Oxidoreductase, FAD-binding, putative (PP_5154) in Pseudomonas putida [Q88CM6]

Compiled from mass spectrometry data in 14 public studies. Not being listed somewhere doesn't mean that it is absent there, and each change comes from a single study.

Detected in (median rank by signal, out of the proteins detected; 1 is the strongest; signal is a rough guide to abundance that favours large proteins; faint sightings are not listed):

  cultured cells | rank 1200 of 2000 (14 studies, middle half 960 to 1300)

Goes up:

  engineered Pseudomonas putida KT2440 strain 2162 cells; fleQ deletion vs parent strain: 1.9-fold (n=4)
  engineered Pseudomonas putida KT2440 strain 2162 cells; gacA deletion vs parent strain: 2.5-fold (n=4)
  Pseudomonas putida KT2440 wild-type strain cultures; acetate vs glucose as carbon source: 3.7-fold (n=3)

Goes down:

  Pseudomonas putida KT2440 strain HGL0638 cultured in M9 glucose medium; isoprenol vs no isoprenol: 2.8-fold (n=3)
  Pseudomonas putida KT2440 CRISPRi strains engineered for isoprenol production; CRISPRi PP_0368+PP_0751+PP_0813 vs control strain: 1.8-fold (n=3)